== Exd1 – piRNA biogenesis protein EXD1, Mus musculus ==

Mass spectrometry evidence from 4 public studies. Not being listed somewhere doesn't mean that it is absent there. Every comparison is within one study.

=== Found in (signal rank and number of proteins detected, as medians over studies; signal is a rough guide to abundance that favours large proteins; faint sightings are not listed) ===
- late 1-cell embryo	no. 2800 of 5200 (2 studies, 2700 to 2900)
- MII oocytes	no. 3100 of 5200 (2 studies, 2800 to 3300)
- mini-oocytes	no. 3600 of 6000 (1 study)
- round spermatids	no. 4200 of 7000 (1 study)

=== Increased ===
- sorted male germ cells from mouse testis; early pachytene vs zygotene spermatocytes: 7.7-fold (n=3)
- sorted male germ cells from mouse testis; early diplotene vs late pachytene spermatocytes: 1.8-fold (n=3)

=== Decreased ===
- mouse oocytes and preimplantation embryos; late 2-cell embryo vs late 1-cell embryo: quantified only in late 1-cell (n=3)
- sorted male germ cells from mouse testis; round spermatids vs late diplotene spermatocytes: 2.5-fold (n=3)